Glycine max Cysteine proteinase (LOC100779565) [I1JT65]

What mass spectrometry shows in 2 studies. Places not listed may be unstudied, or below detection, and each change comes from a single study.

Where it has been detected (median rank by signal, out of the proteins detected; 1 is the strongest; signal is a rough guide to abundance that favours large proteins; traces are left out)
root: #1900 of 5500 (1 study)
leaf: #2200 of 7200 (1 study)

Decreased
flooding (2 days) vs non-flooded, in wild type — roots including hypocotyl of 4-day-old soybean seedlings, cultivar Enrei — 2.8× (n=3)
flooding (2 days) vs non-flooded, in mutant line — roots including hypocotyl of 4-day-old soybean seedlings, flooding-tolerant mutant line — 3× (n=3)